Title: RHTO_08097 – Aspartate kinase, Rhodotorula toruloides [M7XFZ0]

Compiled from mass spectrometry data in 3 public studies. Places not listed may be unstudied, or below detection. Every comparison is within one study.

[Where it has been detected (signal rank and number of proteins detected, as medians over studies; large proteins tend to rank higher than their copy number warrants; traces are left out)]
cultured cells [#560 of 2800 (3 studies, 350 to 870)]

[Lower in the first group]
120 h stationary phase vs 48 h exponential phase — Rhodotorula toruloides cells grown on xylose in batch bioreactors — 1.8-fold (n=3)
168 h late stationary phase vs 48 h exponential phase — Rhodotorula toruloides cells grown on xylose in batch bioreactors — 1.7-fold (n=3)
xylose vs glucose as carbon source, exponential phase — Rhodotorula toruloides CCT 7815 cells grown in batch bioreactors in chemically defined mineral medium — 4.6-fold (n=2)